BT_3340 Beta-galactosidase (EC 3.2.1.23) (Lactase) in Bacteroides thetaiotaomicron [Q8A2G5]

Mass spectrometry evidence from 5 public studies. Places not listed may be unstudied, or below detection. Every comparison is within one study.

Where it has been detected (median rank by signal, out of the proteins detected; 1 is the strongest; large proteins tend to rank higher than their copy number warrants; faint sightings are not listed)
  cultured cells (Bacteroides thetaiotaomicron with Agathobacter rectalis): #760 of 2000 (1 study)
  cultured cells: #810 of 1900 (4 studies, 130 to 1100)

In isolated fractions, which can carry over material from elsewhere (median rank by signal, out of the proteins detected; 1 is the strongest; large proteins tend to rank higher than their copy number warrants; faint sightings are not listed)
  cultured cells, membranes: #540 of 3200 (1 study)

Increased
  Bacteroides thetaiotaomicron VPI-5482 cultures in minimal medium; egg-white protein vs glucose as sole carbon source: 2.7x (n=3)
  Bacteroides thetaiotaomicron VPI-5482 cultures in minimal medium; mucin vs glucose as sole carbon source: 3.3x (n=3)
  Bacteroides thetaiotaomicron VPI-5482 cultures in minimal medium; soy protein vs glucose as sole carbon source: 3.6x (n=3)
  Bacteroides thetaiotaomicron VPI-5482 cultures in minimal medium; yeast protein vs glucose as sole carbon source: 4.5x (n=3)
  whole cells of Bacteroides thetaiotaomicron VPI-5482; rokA (glucokinase) deletion vs wild type: 1.6x (n=5)
  whole cells of Bacteroides thetaiotaomicron VPI-5482; rokA deletion in ppGpp0 background vs ppGpp0 alone: 2.6x (n=6)